## Poly(A) polymerase alpha (PAPOLA) in Homo sapiens (entries 1 to 221 of 665)

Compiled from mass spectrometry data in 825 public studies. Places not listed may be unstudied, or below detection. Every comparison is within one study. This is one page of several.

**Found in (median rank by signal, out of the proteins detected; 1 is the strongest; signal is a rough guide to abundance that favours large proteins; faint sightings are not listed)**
* OPM-2 cells; rank 220 of 8100 (1 study)
* mammary xenograft tumor (Homo sapiens with Mus musculus); rank 230 of 8100 (1 study)
* LP-1 cells; rank 240 of 8100 (1 study)
* NCI-H929 cells; rank 340 of 8500 (1 study)
* oral squamous cell carcinoma; rank 330 of 4600 (1 study)
* cultured breast cell line; rank 420 of 6900 (1 study)
* MDA-MB-231-LM2 cells; rank 440 of 5600 (1 study)
* HEK293 Flp-In cells; rank 650 of 8400 (1 study)
* COR-L24 cells; rank 680 of 8500 (1 study)
* A549 cells (Homo sapiens with Simian adenovirus Y25 with Severe acute respiratory syndrome coronavirus 2); rank 660 of 6400 (1 study)
* LM2 cells; rank 750 of 7400 (1 study)
* THP-1 macrophages (Homo sapiens with Vaccinia virus); rank 800 of 7200 (1 study)
* urothelial tumoroids; rank 600 of 3800 (1 study)
* SNU-C5 cells (Homo sapiens with Escherichia coli); rank 1000 of 9100 (1 study)
* iPSC-derived neuronal cells; rank 940 of 7600 (1 study)
* SNU-C5 cells; rank 1000 of 8000 (1 study)
* JJN-3 cells; rank 1000 of 8400 (1 study)
* embryo; rank 390 of 1200 (1 study)
* SK-BR-3 cells; rank 880 of 5700 (2 studies, 530 to 1200)
* GSC456 glioblastoma stem cells; rank 980 of 7000 (1 study)
* urothelial tumor cells; rank 720 of 3700 (1 study)
* mammary epithelial and breast cancer cell lines; rank 800 of 4300 (1 study)
* SU.86.86 cells; rank 1100 of 7900 (1 study)
* urothelial cells (Homo sapiens with BK polyomavirus); rank 1100 of 7500 (1 study)
* urothelial cells; rank 1100 of 7500 (1 study)
* renal proximal tubular epithelial cells; rank 1200 of 7500 (1 study)
* Panc 10.05 cells; rank 980 of 5500 (1 study)
* MEL202 R625G-DEG cells; rank 1200 of 7900 (1 study)
* HPAC cells; rank 1000 of 6100 (1 study)
* renal proximal tubular epithelial cells (Homo sapiens with BK polyomavirus); rank 1200 of 7500 (1 study)
* fibroblasts (Homo sapiens with Human betaherpesvirus 5); rank 1100 of 6900 (1 study)
* Flp-In T-REx 293 cells; rank 1200 of 8300 (1 study)
* H1792 cells; rank 740 of 2900 (1 study)
* A549-hACE2 cells; rank 1200 of 6700 (1 study)
* D283 Med cells; rank 1400 of 9600 (1 study)
* cancer cell lines; rank 1200 of 6900 (2 studies, 1100 to 1300)
* Ewing sarcoma xenograft tumors (Homo sapiens with Mus musculus); rank 1100 of 5600 (1 study)
* embryonic stem cells; rank 1300 of 7200 (5 studies, 950 to 2000)
* RKO cells; rank 1100 of 5600 (8 studies, middle half 1000 to 1400)
* A549-hACE2 cells (Homo sapiens with Severe acute respiratory syndrome coronavirus 2); rank 1200 of 6700 (1 study)
* iPSC-derived retinal pigment epithelium; rank 1300 of 7600 (1 study)
* VCaP cells; rank 1300 of 7100 (1 study)
* Merkel cell carcinoma xenograft tumor (Homo sapiens with Mus musculus); rank 1600 of 11000 (1 study)
* KYSE-270 cells; rank 1400 of 8300 (1 study)
* MCF7 and T47D cells; rank 1300 of 7400 (1 study)
* lymphoma cell lines; rank 1500 of 9100 (1 study)
* testis; rank 1200 of 5700 (1 study)
* MOLT-4 cells; rank 1200 of 5600 (2 studies, 910 to 1500)
* trophoblast stem cells; rank 1100 of 4400 (1 study)
* OCI-Ly1 cells; rank 1400 of 7900 (1 study)
* hESC-derived organoids; rank 1400 of 7200 (1 study)
* stem cell-derived cerebral organoids; rank 1200 of 5600 (1 study)
* WaGa cells (Homo sapiens with Merkel cell polyomavirus); rank 1000 of 4200 (1 study)
* TT cells; rank 1500 of 8100 (1 study)
* A2780 cells; rank 1400 of 7300 (3 studies, 1300 to 1500)
* 143B cells; rank 1100 of 4500 (1 study)
* NCI-H1568 cells; rank 1400 of 7200 (1 study)
* NCI-H660 cells; rank 1700 of 9500 (1 study)
* KM12L4a cells; rank 1300 of 5600 (1 study)
* LNCaP AI cells; rank 1500 of 6700 (1 study)
* cervical squamous cell carcinoma cells; rank 1400 of 6300 (1 study)
* low-grade serous ovarian cancer cells; rank 1000 of 3400 (1 study)
* A673 cells; rank 1400 of 5900 (2 studies, 990 to 1800)
* 293T cells (Homo sapiens with Severe acute respiratory syndrome coronavirus 2); rank 1600 of 7600 (1 study)
* GP2d cells; rank 1400 of 6200 (1 study)
* SCC13 cells; rank 1200 of 4400 (1 study)
* fibroblasts (Homo sapiens with Murine respirovirus); rank 1600 of 7300 (1 study)
* A1847 cells; rank 1200 of 4400 (1 study)
* neural stem cells; rank 1700 of 8400 (2 studies, 1500 to 2000)
* SUM159PT cells; rank 1400 of 5600 (5 studies, 530 to 2500)
* H1299 cells; rank 1600 of 7300 (3 studies, 1200 to 1800)
* T-REx-293 cells; rank 1600 of 7100 (2 studies, 1000 to 2200)
* OV81.2 cells; rank 1600 of 7200 (1 study)
* MM6 cells; rank 1500 of 5900 (1 study)
* Ishikawa cells; rank 1400 of 5400 (2 studies, 1100 to 1700)
* tumor; rank 1500 of 6200 (1 study)
* LS180 cells; rank 2000 of 11000 (1 study)
* MCF10A cells; rank 1600 of 6800 (6 studies, 570 to 2400)
* PNT1A cells; rank 1400 of 5300 (1 study)
* PC-3 and PC-3M cells; rank 1000 of 2600 (1 study)
* WM239A cells; rank 1700 of 7200 (1 study)
* induced pluripotent stem cells; rank 1700 of 7700 (15 studies, middle half 1400 to 2300)
* PSN1 cells; rank 1900 of 8900 (1 study)
* EOL-1 cells; rank 1500 of 5900 (1 study)
* RS4;11 cells; rank 1500 of 5800 (1 study)
* HCCLM3 cells; rank 1500 of 5800 (1 study)
* TIG-3 cells; rank 1600 of 6700 (1 study)
* SKOV3-IP1 cells; rank 1600 of 6300 (1 study)
* Flp-In 293 cells; rank 1800 of 7700 (1 study)
* OECM-1 cells; rank 1700 of 6700 (1 study)
* HT-1080 cells; rank 1900 of 8200 (3 studies, 1800 to 2400)
* Mono-Mac-6 cells; rank 1600 of 6000 (1 study)
* glioblastoma cells; rank 1700 of 7200 (3 studies, 1600 to 4300)
* MAST109 cells; rank 1900 of 8700 (1 study)
* naive T cells; rank 1500 of 5400 (1 study)
* QBI-293 cells; rank 1700 of 7000 (1 study)
* CD4+ T cells; rank 1800 of 7700 (3 studies, 1600 to 5000)
* cardiac organoids; rank 1700 of 6600 (1 study)
* U-87 MG cells; rank 1800 of 7900 (2 studies, 1800 to 1900)
* IGROV1 cells; rank 1500 of 5200 (1 study)
* HCT116 cells; rank 1500 of 5400 (29 studies, middle half 1400 to 1900)
* T2 cells; rank 1400 of 4700 (1 study)
* OCI-AML5 cells; rank 1600 of 5900 (1 study)
* KCNR cells; rank 2000 of 8700 (1 study)
* Mast97 cells; rank 2000 of 8700 (1 study)
* iPSC-derived microglia; rank 1700 of 6700 (2 studies, 1100 to 2400)
* UT-7 cells; rank 1600 of 5900 (1 study)
* Huh7 cells (Homo sapiens with SARS coronavirus); rank 1700 of 6500 (1 study)
* lentoid bodies; rank 2000 of 8700 (1 study)
* fibroblasts; rank 1800 of 7300 (3 studies, 1500 to 3300)
* KG-1a cells; rank 1600 of 6000 (1 study)
* HLE-B3 cells; rank 1400 of 4600 (1 study)
* THP-1 cells (Homo sapiens with Semliki Forest virus); rank 1500 of 4900 (1 study)
* BeWo b30 cells; rank 1400 of 4000 (1 study)
* MCF7-TR cells; rank 1200 of 3100 (1 study)
* neural progenitor cells; rank 1800 of 7300 (3 studies, 1500 to 2300)
* Huh7 cells (Homo sapiens with MERS coronavirus); rank 1800 of 6900 (1 study)
* iPSC-derived neural cells; rank 2000 of 8300 (1 study)
* peripheral blood mononuclear cells; rank 1700 of 6100 (4 studies, 1500 to 3000)
* MIA PaCa-2 cells; rank 1700 of 6100 (9 studies, middle half 1300 to 2400)
* SH-SY5Y cells; rank 1900 of 7500 (11 studies, middle half 1700 to 2100)
* CD34+ hematopoietic stem/progenitor cells; rank 1800 of 7000 (1 study)
* C-28/I2 cells; rank 1400 of 3800 (1 study)
* trophectoderm-like cells; rank 2000 of 8600 (1 study)
* cultured cancer cells; rank 2000 of 8300 (1 study)
* Patu-T cells; rank 1200 of 2800 (1 study)
* U1 cells (Homo sapiens with Human immunodeficiency virus 1); rank 1800 of 6400 (1 study)
* Calu-3 cells (Homo sapiens with Severe acute respiratory syndrome coronavirus 2); rank 1900 of 7400 (4 studies, 890 to 3100)
* EA.hy926 cells; rank 2000 of 7900 (2 studies, 1800 to 2200)
* peripheral blood leukocytes; rank 1400 of 4100 (1 study)
* memory T cells; rank 1700 of 5500 (1 study)
* naive pluripotent stem cells; rank 1500 of 4300 (1 study)
* Huh7 cells; rank 2000 of 7500 (8 studies, middle half 1700 to 2300)
* MDA-MB-468 cells; rank 1900 of 6700 (3 studies, 810 to 3400)
* MV4-11 cells; rank 1800 of 6300 (6 studies, 1600 to 2200)
* HEK293 cells; rank 1800 of 5900 (45 studies, middle half 1400 to 2100)
* glioma stem cells; rank 1900 of 7000 (3 studies, 1900 to 2800)
* SW480 cells; rank 1900 of 6700 (8 studies, middle half 1600 to 2100)
* DKFZ-BT40 cells; rank 1700 of 5600 (1 study)
* MOLM-13 cells; rank 1800 of 5800 (3 studies, 1800 to 1900)
* DKFZ-BT66 cells; rank 1800 of 5700 (1 study)
* UM-UC-3 cells; rank 1500 of 4100 (2 studies, 1500 to 1600)
* MKL-1 cells (Homo sapiens with Merkel cell polyomavirus); rank 1500 of 3900 (1 study)
* HMy2.C1R cells; rank 2100 of 7700 (1 study)
* pancreatic cancer cells; rank 2000 of 7000 (2 studies, 1900 to 2100)
* T24 cells; rank 1800 of 5700 (3 studies, 1400 to 2100)
* lung; rank 2200 of 8800 (3 studies, 2000 to 5100)
* bone marrow plasma cells; rank 1800 of 5900 (1 study)
* Ramos cells; rank 1800 of 5500 (4 studies, 1400 to 2400)
* NB1 cells; rank 2200 of 8300 (2 studies, 2000 to 2300)
* HEK293T cells; rank 1800 of 5600 (39 studies, middle half 1300 to 2100)
* RC-K8 cells; rank 2100 of 7800 (1 study)
* patient-derived glioblastoma cells; rank 1500 of 4100 (1 study)
* dermal microvascular endothelial cells; rank 2000 of 6700 (2 studies, 1800 to 2200)
* KM12SM cells; rank 2000 of 6700 (1 study)
* H9 embryonic stem cells; rank 1600 of 4600 (1 study)
* PLB-985 cells; rank 1900 of 5900 (1 study)
* ES-2 cells; rank 1700 of 4800 (1 study)
* thymus; rank 1300 of 3100 (1 study)
* mesangial cells; rank 2000 of 6800 (1 study)
* HK-2 cells (Homo sapiens with Severe acute respiratory syndrome coronavirus 2); rank 1600 of 4300 (1 study)
* SK-MEL-239 cells; rank 1700 of 4700 (1 study)
* imBMEP-A cells; rank 1500 of 3500 (1 study)
* H441 cells; rank 2200 of 7700 (2 studies, 2100 to 2300)
* ChiPS4 cells; rank 1500 of 3900 (1 study)
* A549 cells; rank 2000 of 6400 (25 studies, middle half 1600 to 2600)
* SK-N-BE(2) cells (Homo sapiens with Human alphaherpesvirus 3); rank 1900 of 5600 (1 study)
* Caco-2 cells (Homo sapiens with Severe acute respiratory syndrome coronavirus 2); rank 1800 of 5100 (4 studies, 1300 to 1900)
* tumor pericytes; rank 1900 of 5600 (1 study)
* KG-1 cells; rank 1900 of 6000 (1 study)
* A549 cells (Homo sapiens with Influenza B virus); rank 1800 of 5300 (1 study)
* 293T cells; rank 1800 of 5400 (2 studies, 1600 to 2100)
* HL-60 cells; rank 1900 of 5500 (4 studies, 1100 to 2100)
* mesenchymal stem cells; rank 2100 of 6900 (2 studies, 1100 to 3100)
* CD4+CCR6+ T cells; rank 1800 of 5000 (1 study)
* A549 cells (Homo sapiens with Influenza A virus); rank 2100 of 7100 (4 studies, 2000 to 3100)
* DU145 cells; rank 2000 of 6200 (2 studies, 1700 to 2300)
* AsPC-1 cells; rank 1900 of 5300 (2 studies, 1400 to 2300)
* osteosarcoma cells; rank 2100 of 7100 (1 study)
* THP-1 macrophages; rank 1900 of 5500 (7 studies, 630 to 3500)
* AML cells; rank 2000 of 5800 (4 studies, 310 to 3100)
* BT-474 cells; rank 2000 of 5800 (4 studies, 740 to 2600)
* SW1463 cells; rank 2400 of 8600 (1 study)
* colorectal cancer organoids; rank 2000 of 6200 (3 studies, 1100 to 2400)
* BxPC-3 cells; rank 1500 of 3400 (2 studies)
* SUIT-2.028 cells; rank 1100 of 1700 (1 study)
* A549 cells (Homo sapiens with Severe acute respiratory syndrome coronavirus 2); rank 1800 of 4500 (3 studies, 1600 to 1900)
* OCI-AML2 cells; rank 1900 of 5200 (2 studies, 1700 to 2000)
* CD8+ CAR-T cells; rank 2100 of 6400 (1 study)
* giant cell tumor of bone cells; rank 2200 of 7000 (1 study)
* HFFF-TERT fibroblasts (Homo sapiens with Vaccinia virus); rank 2200 of 6900 (2 studies, 2000 to 2400)
* A549 cells (Homo sapiens with Human adenovirus C serotype 5); rank 2000 of 5600 (1 study)
* ME-1 cells; rank 2000 of 5800 (1 study)
* HFFF-TERT fibroblasts; rank 2200 of 6900 (2 studies, 2000 to 2400)
* HMC3 cells; rank 2400 of 8100 (2 studies, 1400 to 3300)
* SaOS-2 cells; rank 2200 of 7000 (1 study)
* medulloblastoma tumor; rank 2400 of 8300 (1 study)
* JeKo-1 cells; rank 2000 of 5500 (1 study)
* SK-N-BE(2) cells; rank 2100 of 6600 (2 studies, 1800 to 2400)
* BE(2)-C cells; rank 1900 of 5400 (2 studies, 1700 to 2100)
* SD-1 cells; rank 2000 of 5700 (1 study)
* BT-549 cells; rank 2200 of 7000 (3 studies, 1200 to 2500)
* embryoid bodies; rank 2300 of 7200 (1 study)
* leukemic stem/progenitor cells; rank 2300 of 7800 (1 study)
* 1BR3-hTERT cells; rank 2300 of 7400 (1 study)
* MNT-1 cells; rank 2000 of 5800 (2 studies, 1200 to 2800)
* prostate cancer cells; rank 2400 of 8400 (2 studies, 1700 to 3200)
* H460 cells; rank 1800 of 4800 (2 studies, 1800 to 1900)
* THP-1 cells; rank 2000 of 5900 (13 studies, middle half 1700 to 2200)
* JHOC-5 cells; rank 2200 of 6900 (2 studies, 1900 to 2600)
* SIG-M5 cells; rank 2000 of 5800 (1 study)
* K562 cells; rank 2100 of 6000 (20 studies, middle half 1900 to 2500)
* HT-29 cells; rank 2300 of 7500 (5 studies, 1700 to 2800)
* PL-21 cells; rank 2000 of 5700 (1 study)
* HFFF-TERT fibroblasts (Homo sapiens with human cytomegalovirus); rank 2000 of 5800 (1 study)
* SW620 cells; rank 2200 of 6500 (5 studies, 1100 to 2700)
* PeTa cells; rank 1600 of 3700 (1 study)
* ovarian carcinoma; rank 1800 of 4400 (1 study)
* Huh1 cells; rank 2100 of 5900 (2 studies, 1300 to 2800)
* PC-3 cells; rank 2100 of 5800 (8 studies, middle half 1800 to 2700)
* ovarian clear cell carcinoma cells; rank 2100 of 6100 (1 study)